**AAE2, Isovalerate--CoA ligase AAE2 in Arabidopsis thaliana [Q9SEY5]**

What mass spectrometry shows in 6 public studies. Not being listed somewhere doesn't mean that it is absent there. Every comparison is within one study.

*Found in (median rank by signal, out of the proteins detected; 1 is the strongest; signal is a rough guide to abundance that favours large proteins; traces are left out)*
• embryo  #140 of 1900 (1 study)
• seed  #1600 of 7800 (1 study)
• dry seed  #1100 of 2800 (1 study)
• seedling  #3300 of 6800 (1 study)
• whole plant  #7000 of 10000 (1 study)

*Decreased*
• seeds of Arabidopsis thaliana accession Col-0 | imbibed (48 h) vs freshly harvested seeds, polysomal fraction | 6.1× (n=3)